Title: Tryptophan synthase beta chain 2, chloroplastic (TSB2) in Arabidopsis thaliana

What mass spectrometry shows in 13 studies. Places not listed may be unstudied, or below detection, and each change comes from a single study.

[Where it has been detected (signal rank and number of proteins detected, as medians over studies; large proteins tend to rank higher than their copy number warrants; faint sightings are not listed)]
• seed  rank 1400 of 7800 (1 study)
• shoot  rank 1300 of 6100 (2 studies, 890 to 1700)
• root  rank 2100 of 7100 (4 studies, 350 to 3200)
• seedling  rank 1800 of 4700 (7 studies, 710 to 3000)
• whole plant  rank 4000 of 7700 (2 studies, 2300 to 5700)

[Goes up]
• nitrogen starvation vs control with nitrogen — Arabidopsis thaliana Col-0 plants — 2.4× (n=4)
• nitrogen starvation vs control with nitrogen, in atg5 knockout — Arabidopsis thaliana plants — 2× (n=4)
• nitrogen starvation vs control with nitrogen, in atg8 nine-gene mutant — Arabidopsis thaliana plants — 1.8× (n=4)

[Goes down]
• 10 mM KNO3 vs 1 mM KNO3, in nlp7 mutant — roots of 11-day-old Arabidopsis thaliana seedlings — 1.6× (n=4)
• carbon starvation vs control with carbon — Arabidopsis thaliana Col-0 plants — 1.5× (n=4)